Title: acpT 4'-phosphopantetheinyl transferase AcpT in Escherichia coli

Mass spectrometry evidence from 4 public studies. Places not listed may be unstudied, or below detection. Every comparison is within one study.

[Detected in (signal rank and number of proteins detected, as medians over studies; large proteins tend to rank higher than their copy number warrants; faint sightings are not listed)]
- cultured cells  rank 1500 of 2500 (2 studies, 1300 to 1600)
- biofilm  rank 1700 of 2500 (1 study)

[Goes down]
- Escherichia coli BW25113 cultures; ssrA deletion vs wild type, mid-log in LB: 1.6× (n=3)